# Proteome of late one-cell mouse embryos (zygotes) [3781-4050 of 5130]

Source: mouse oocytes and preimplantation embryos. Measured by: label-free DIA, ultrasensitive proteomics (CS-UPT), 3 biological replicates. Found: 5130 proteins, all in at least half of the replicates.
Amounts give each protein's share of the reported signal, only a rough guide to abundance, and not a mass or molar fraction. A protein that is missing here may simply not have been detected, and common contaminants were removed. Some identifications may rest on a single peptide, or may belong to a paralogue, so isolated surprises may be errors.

Origin recognition complex subunit 1 (Orc1): 19 ppm
Transmembrane and coiled-coil domains protein 2 (Tmcc2): 19 ppm
Palmitoyltransferase ZDHHC20 (Zdhhc20): 19 ppm
NADH dehydrogenase [ubiquinone] 1 alpha subcomplex subunit 1 (Ndufa1): 19 ppm
Protein LYRIC (Mtdh): 19 ppm
Fatty acid 2-hydroxylase (Fa2h): 19 ppm
RING finger protein unkempt homolog (Unk): 19 ppm
Mitochondrial genome maintenance exonuclease 1 (Mgme1): 19 ppm
ADP-ribosylation factor-binding protein GGA1 (Gga1): 19 ppm
Gem-associated protein 6 (Gemin6): 19 ppm
Mediator of RNA polymerase II transcription subunit 6 (Med6): 19 ppm
DNA ligase 3 (Lig3): 19 ppm
N-chimaerin (Chn1): 19 ppm
Renalase (Rnls): 19 ppm
GTP-binding protein Di-Ras2 (Diras2): 19 ppm
Ubiquitin carboxyl-terminal hydrolase 10 (Usp10): 19 ppm
Solute carrier family 23 member 2 (Slc23a2): 19 ppm
Heat shock 70 kDa protein 13 (Hspa13): 19 ppm, found in 2 of 3
Nonsense-mediated mRNA decay factor SMG9 (Smg9): 19 ppm
60S ribosomal export protein NMD3 (Nmd3): 19 ppm
Histone deacetylase complex subunit SAP30 (Sap30): 19 ppm
Lysine-specific histone demethylase 1A (Kdm1a): 19 ppm
Mediator of RNA polymerase II transcription subunit 4 (Med4): 19 ppm
Acyl carrier protein, mitochondrial (Ndufab1): 19 ppm
Mitochondrial potassium channel (Ccdc51): 19 ppm
Breast cancer type 1 susceptibility protein homolog (Brca1): 19 ppm
Nucleoside diphosphate kinase B (Nme2): 19 ppm
Thioredoxin-related transmembrane protein 1 (Tmx1): 19 ppm
5-phosphohydroxy-L-lysine phospho-lyase (Phykpl): 19 ppm
Cilia- and flagella-associated protein 410 (Cfap410): 19 ppm
Serine/threonine-protein kinase 3 (Stk3): 19 ppm
Engulfment and cell motility protein 2 (Elmo2): 19 ppm
Histone-lysine N-methyltransferase, H3 lysine-36 specific (Nsd1): 18 ppm
Histone-lysine N-methyltransferase 2C (Kmt2c): 18 ppm
Microtubule-associated protein RP/EB family member 3 (Mapre3): 18 ppm
Leucyl-cystinyl aminopeptidase (Lnpep): 18 ppm
Valine--tRNA ligase, mitochondrial (Vars2): 18 ppm
Testis-expressed protein 19.2 (Tex19.2): 18 ppm
U5 small nuclear ribonucleoprotein 40 kDa protein (Snrnp40): 18 ppm
Inactive C-alpha-formylglycine-generating enzyme 2 (Sumf2): 18 ppm
Protein Red (Ik): 18 ppm
Kunitz-type protease inhibitor 2 (Spint2): 18 ppm
5-taurinomethyluridine-[tRNA] synthase subunit MTO1, mitochondrial (Mto1): 18 ppm
Pre-mRNA-splicing factor 18 (Prpf18): 18 ppm
Protein Dr1 (Dr1): 18 ppm
Cytochrome P450 20A1 (Cyp20a1): 18 ppm
Ribose-5-phosphate isomerase (Rpia): 18 ppm
Centromere protein O (Cenpo): 18 ppm
Pre-mRNA-splicing factor SYF1 (Xab2): 18 ppm
Protein transport protein Sec61 subunit gamma (Sec61g): 18 ppm
ATP synthase F(0) complex subunit k, mitochondrial (Atp5mk): 18 ppm
Liprin-beta-2 (Ppfibp2): 18 ppm
Rab GTPase-binding effector protein 2 (Rabep2): 18 ppm
Mitochondrial import receptor subunit TOM20 homolog (Tomm20): 18 ppm
Lipid scramblase CLPTM1L (Clptm1l): 18 ppm
Ethanolaminephosphotransferase 1 (Selenoi): 18 ppm
Protein kinase C alpha type (Prkca): 18 ppm
Splicing factor 45 (Rbm17): 18 ppm
Nucleolar protein 10 (Nol10): 18 ppm
Zinc finger-containing ubiquitin peptidase 1 (Zup1): 18 ppm
Gamma-aminobutyric acid receptor-associated protein-like 2 (Gabarapl2): 18 ppm
VPS9 domain-containing protein 1 (Vps9d1): 18 ppm
UPF0235 protein C15orf40 homolog (Q9CRC3): 18 ppm
F-box only protein 43 (Fbxo43): 18 ppm
Alpha-1,3/1,6-mannosyltransferase ALG2 (Alg2): 18 ppm
FAS-associated death domain protein (Fadd): 18 ppm
Homologous recombination OB-fold protein (Hrob): 18 ppm
Tudor-interacting repair regulator protein (Nudt16l1): 18 ppm
Target of Myb1 membrane trafficking protein (Tom1): 18 ppm
Large ribosomal subunit protein mL39 (Mrpl39): 18 ppm
Sarcoplasmic/endoplasmic reticulum calcium ATPase regulator ARLN (Arln): 18 ppm
Cyclin-dependent kinase 4 (Cdk4): 18 ppm, found in 2 of 3
Ubiquilin-4 (Ubqln4): 18 ppm
Histone-lysine N-methyltransferase SETDB1 (Setdb1): 18 ppm
Transmembrane protein 33 (Tmem33): 18 ppm
SEC14 domain and spectrin repeat-containing protein 1 (Sestd1): 18 ppm
Phosphatidylinositol-3,5-bisphosphate 3-phosphatase MTMR4 (Mtmr4): 18 ppm
Natural resistance-associated macrophage protein 2 (Slc11a2): 18 ppm
Dynein axonemal assembly factor 10 (Dnaaf10): 18 ppm
Coiled-coil domain-containing protein 22 (Ccdc22): 18 ppm
Geminin (Gmnn): 18 ppm
tRNA endonuclease ANKZF1 (Ankzf1): 18 ppm
Rho GTPase-activating protein 11A (Arhgap11a): 18 ppm
COMM domain-containing protein 10 (Commd10): 18 ppm
NHS-like protein 1 (Nhsl1): 18 ppm
Golgi membrane protein 1 (Golm1): 18 ppm
DNA repair protein RAD51 homolog 4 (Rad51d): 18 ppm, found in 2 of 3
Ribonuclease H2 subunit C (Rnaseh2c): 18 ppm, found in 2 of 3
GTP:AMP phosphotransferase AK3, mitochondrial (Ak3): 18 ppm
Focal adhesion kinase 1 (Ptk2): 18 ppm
Transmembrane protein 42 (Tmem42): 18 ppm
Ecotropic viral integration site 5 protein (Evi5): 18 ppm
Exosome complex component RRP4 (Exosc2): 18 ppm
RNA-binding protein 3 (Rbm3): 18 ppm
Exonuclease 3'-5' domain-containing protein 2 (Exd2): 18 ppm
Calcipressin-3 (Rcan3): 18 ppm
Transmembrane protein 72 (Tmem72): 18 ppm
Discoidin, CUB and LCCL domain-containing protein 2 (Dcbld2): 18 ppm
Glycogen synthase kinase-3 alpha (Gsk3a): 18 ppm
Protein timeless homolog (Timeless): 18 ppm
Zinc finger protein 428 (Znf428): 18 ppm
U4/U6.U5 tri-snRNP-associated protein 1 (Sart1): 18 ppm
tRNA (guanine(37)-N(1))-methyltransferase (Trmt5): 18 ppm
F-box only protein 50 (Nccrp1): 18 ppm
RNA polymerase II-associated factor 1 homolog (Paf1): 18 ppm
Inactive peptidyl-prolyl cis-trans isomerase FKBP6 (Fkbp6): 18 ppm
Galactose-1-phosphate uridylyltransferase (Galt): 17 ppm
Regulatory factor X-associated protein (Rfxap): 17 ppm
Exportin-T (Xpot): 17 ppm
Caspase-9 (Casp9): 17 ppm
Chromodomain-helicase-DNA-binding protein 7 (Chd7): 17 ppm
Golgin subfamily A member 7 (Golga7): 17 ppm
Eukaryotic translation initiation factor 3 subunit K (Eif3k): 17 ppm
Protein max (Max): 17 ppm
E1A-binding protein p400 (Ep400): 17 ppm
Peroxisomal carnitine O-octanoyltransferase (Crot): 17 ppm
Serine/threonine-protein kinase VRK1 (Vrk1): 17 ppm
Putative RNA-binding protein Luc7-like 1 (Luc7l): 17 ppm
Large ribosomal subunit protein uL13m (Mrpl13): 17 ppm
RNA-binding protein 7 (Rbm7): 17 ppm
Probable ATP-dependent RNA helicase DDX28 (Ddx28): 17 ppm
Phosphoribosyl pyrophosphate synthase-associated protein 2 (Prpsap2): 17 ppm
Protein fem-1 homolog B (Fem1b): 17 ppm
Embryonic polyadenylate-binding protein 2 (Pabpn1l): 17 ppm
Peptidyl-prolyl cis-trans isomerase-like 4 (Ppil4): 17 ppm
Serine/threonine-protein kinase 35 (Stk35): 17 ppm
Chromatin assembly factor 1 subunit B (Chaf1b): 17 ppm
WD repeat-containing protein 91 (Wdr91): 17 ppm
Spliceosome-associated protein CWC15 homolog (Cwc15): 17 ppm
Adenosine 3'-phospho 5'-phosphosulfate transporter 2 (Slc35b3): 17 ppm
A-kinase anchor protein 7 isoform gamma (Akap7): 17 ppm
DnaJ homolog subfamily C member 21 (Dnajc21): 17 ppm
Ribosome-recycling factor, mitochondrial (Mrrf): 17 ppm
Cathepsin B (Ctsb): 17 ppm
DnaJ homolog subfamily B member 12 (Dnajb12): 17 ppm
Ribokinase (Rbks): 17 ppm
Methylosome protein WDR77 (Wdr77): 17 ppm
WD repeat domain phosphoinositide-interacting protein 4 (Wdr45): 17 ppm
Caspase-2 (Casp2): 17 ppm
Elongator complex protein 3 (Elp3): 17 ppm
AP-2 complex subunit alpha-2 (Ap2a2): 17 ppm
Protein SHQ1 homolog (Shq1): 17 ppm
UBX domain-containing protein 2B (Ubxn2b): 17 ppm
Guided entry of tail-anchored proteins factor CAMLG (Camlg): 17 ppm
Pericentrin (Pcnt): 17 ppm
Maspardin (Spg21): 17 ppm
Small ribosomal subunit protein mS27 (Mrps27): 17 ppm
Tetratricopeptide repeat protein 19, mitochondrial (Ttc19): 17 ppm
Sorbitol dehydrogenase (Sord): 17 ppm, found in 2 of 3
Hexokinase-2 (Hk2): 17 ppm
Endoplasmic reticulum membrane protein complex subunit 7 (Emc7): 17 ppm
Transmembrane 9 superfamily member 1 (Tm9sf1): 17 ppm
GTPase KRas (Kras): 17 ppm
Poly(A)-specific ribonuclease PARN (Parn): 17 ppm
Cytochrome c oxidase assembly protein COX18, mitochondrial (Cox18): 17 ppm
Cyclin-O (Ccno): 17 ppm
Large ribosomal subunit protein mL40 (Mrpl40): 17 ppm
6-phosphofructo-2-kinase/fructose-2,6-bisphosphatase 1 (Pfkfb1): 17 ppm, found in 2 of 3
Protein phosphatase 1G (Ppm1g): 17 ppm
Ubiquitin-conjugating enzyme E2 E1 (Ube2e1): 17 ppm, found in 2 of 3
Testis-expressed protein 30 (Tex30): 17 ppm
Carboxypeptidase A4 (Cpa4): 17 ppm, found in 2 of 3
Bifunctional arginine demethylase and lysyl-hydroxylase JMJD6 (Jmjd6): 17 ppm
Single-strand selective monofunctional uracil DNA glycosylase (Smug1): 17 ppm
NFX1-type zinc finger-containing protein 1 (Znfx1): 17 ppm
Fatty acid-binding protein 9 (Fabp9): 17 ppm
Protein YIPF3 (Yipf3): 17 ppm
DNA polymerase epsilon catalytic subunit A (Pole): 17 ppm
Fatty acid CoA ligase Acsl3 (Acsl3): 17 ppm
Haloacid dehalogenase-like hydrolase domain-containing protein 3 (Hdhd3): 17 ppm
Mannose-6-phosphate isomerase (Mpi): 17 ppm
Uroporphyrinogen decarboxylase (Urod): 17 ppm
Cytochrome c oxidase subunit 6B2 (Cox6b2): 17 ppm
Bcl-2-interacting killer (Bik): 17 ppm
Thioredoxin domain-containing protein 15 (Txndc15): 16 ppm
Exosome RNA helicase MTR4 (Mtrex): 16 ppm
F-BAR and double SH3 domains protein 2 (Fchsd2): 16 ppm
Poly [ADP-ribose] polymerase tankyrase-1 (Tnks): 16 ppm
Torsin-2A (Tor2a): 16 ppm
DNA replication ATP-dependent helicase/nuclease DNA2 (Dna2): 16 ppm
Heparan sulfate 2-O-sulfotransferase 1 (Hs2st1): 16 ppm
Keratin, type I cytoskeletal 19 (Krt19): 16 ppm
Paired amphipathic helix protein Sin3b (Sin3b): 16 ppm
Zinc finger matrin-type protein 2 (Zmat2): 16 ppm
CWF19-like protein 1 (Cwf19l1): 16 ppm
BTB/POZ domain-containing adapter for CUL3-mediated RhoA degradation protein 3 (Kctd10): 16 ppm
Multivesicular body subunit 12B (Mvb12b): 16 ppm
Cytokine-like nuclear factor N-PAC (Glyr1): 16 ppm
Unconventional myosin-IXb (Myo9b): 16 ppm
Porphobilinogen deaminase (Hmbs): 16 ppm
Ribosyldihydronicotinamide dehydrogenase [quinone] (Nqo2): 16 ppm
Selenocysteine insertion sequence-binding protein 2-like (Secisbp2l): 16 ppm
FH1/FH2 domain-containing protein 3 (Fhod3): 16 ppm
General transcription factor 3C polypeptide 2 (Gtf3c2): 16 ppm
Large ribosomal subunit protein uL14m (Mrpl14): 16 ppm
Cell division cycle-associated protein 3 (Cdca3): 16 ppm
Syndecan-1 (Sdc1): 16 ppm
Pre-rRNA-processing protein TSR2 homolog (Tsr2): 16 ppm
MARCKS-related protein (Marcksl1): 16 ppm
Oxysterol-binding protein-related protein 9 (Osbpl9): 16 ppm
Poly(ADP-ribose) glycohydrolase (Parg): 16 ppm
Golgi-associated PDZ and coiled-coil motif-containing protein (Gopc): 16 ppm
Cyclic GMP-AMP synthase (Cgas): 16 ppm
StAR-related lipid transfer protein 5 (Stard5): 16 ppm
Large ribosomal subunit protein mL64 (Gadd45gip1): 16 ppm
N-acetyllactosaminide alpha-1,3-galactosyltransferase (Ggta1): 16 ppm
Alpha- and gamma-adaptin-binding protein p34 (Aagab): 16 ppm
Arginase-1 (Arg1): 16 ppm, found in 2 of 3
DENN domain-containing protein 4C (Dennd4c): 16 ppm
ADP-ribosylation factor-like protein 1 (Arl1): 16 ppm
Probable RNA-binding protein 19 (Rbm19): 16 ppm, found in 2 of 3
G-rich sequence factor 1 (Grsf1): 16 ppm
START domain-containing protein 10 (Stard10): 16 ppm
Tyrosine-protein kinase STYK1 (Styk1): 16 ppm
RAD50-interacting protein 1 (Rint1): 16 ppm
Rho-related GTP-binding protein RhoC (Rhoc): 16 ppm
Small ribosomal subunit protein mS40 (Mrps18b): 16 ppm
Serine/threonine-protein phosphatase 6 regulatory subunit 3 (Ppp6r3): 16 ppm
CST complex subunit STN1 (Stn1): 16 ppm
Testin (Tes): 16 ppm
Barrier-to-autointegration factor (Banf1): 16 ppm
FAST kinase domain-containing protein 4 (Tbrg4): 16 ppm
Glucoside xylosyltransferase 1 (Gxylt1): 16 ppm
U3 small nucleolar RNA-associated protein 4 homolog (Utp4): 16 ppm
Polycomb protein SCMH1 (Scmh1): 16 ppm, found in 2 of 3
Activating signal cointegrator 1 complex subunit 2 (Ascc2): 16 ppm
U4/U6.U5 small nuclear ribonucleoprotein 27 kDa protein (Snrnp27): 16 ppm
Vacuolar protein-sorting-associated protein 25 (Vps25): 16 ppm
Tubulin polymerization-promoting protein family member 3 (Tppp3): 16 ppm
Protein SPT2 homolog (Spty2d1): 16 ppm
SEC14-like protein 2 (Sec14l2): 16 ppm
AarF domain-containing protein kinase 1 (Adck1): 16 ppm
Histone acetyltransferase KAT7 (Kat7): 16 ppm
DNA polymerase beta (Polb): 16 ppm
Nucleoporin Nup37 (Nup37): 16 ppm
Ubiquitin carboxyl-terminal hydrolase 38 (Usp38): 16 ppm
Nucleoplasmin-3 (Npm3): 16 ppm
Kelch domain-containing protein 3 (Klhdc3): 15 ppm
Synaptosomal-associated protein 47 (Snap47): 15 ppm
Dedicator of cytokinesis protein 7 (Dock7): 15 ppm
Endoribonuclease LACTB2 (Lactb2): 15 ppm
PRKR-interacting protein 1 (Prkrip1): 15 ppm
RE1-silencing transcription factor (Rest): 15 ppm
Mesoderm-specific transcript protein (Mest): 15 ppm
Dual specificity protein phosphatase 12 (Dusp12): 15 ppm
Large ribosomal subunit protein mL53 (Mrpl53): 15 ppm
Metastasis-associated protein MTA1 (Mta1): 15 ppm
Beta-1,3-N-acetylglucosaminyltransferase radical fringe (Rfng): 15 ppm
TSC22 domain family protein 1 (Tsc22d1): 15 ppm
Nuclear pore complex protein Nup50 (Nup50): 15 ppm
Kinesin-like protein KIF3B (Kif3b): 15 ppm
Motile sperm domain-containing protein 2 (Mospd2): 15 ppm, found in 2 of 3
p21-activated protein kinase-interacting protein 1 (Pak1ip1): 15 ppm
F-box only protein 9 (Fbxo9): 15 ppm
Protein IWS1 homolog (Iws1): 15 ppm
Large ribosomal subunit protein mL46 (Mrpl46): 15 ppm
Protein unc-50 homolog (Unc50): 15 ppm
Ubiquitin-like modifier-activating enzyme 5 (Uba5): 15 ppm
Medium-chain specific acyl-CoA dehydrogenase, mitochondrial (Acadm): 15 ppm
3'-5' RNA helicase YTHDC2 (Ythdc2): 15 ppm
Transcription factor AP-2 gamma (Tfap2c): 15 ppm, found in 2 of 3
Homeobox protein NOBOX (Nobox): 15 ppm
Epimerase family protein SDR39U1 (Sdr39u1): 15 ppm
Tyrosine-protein kinase receptor TYRO3 (Tyro3): 15 ppm
Insulin-like growth factor 2 mRNA-binding protein 1 (Igf2bp1): 15 ppm, found in 2 of 3
Sacsin (Sacs): 15 ppm
Thioredoxin reductase 2, mitochondrial (Txnrd2): 15 ppm
Tyrosine-protein phosphatase non-receptor type 12 (Ptpn12): 15 ppm
RRP12-like protein (Rrp12): 15 ppm, found in 2 of 3
F-box/LRR-repeat protein 19 (Fbxl19): 15 ppm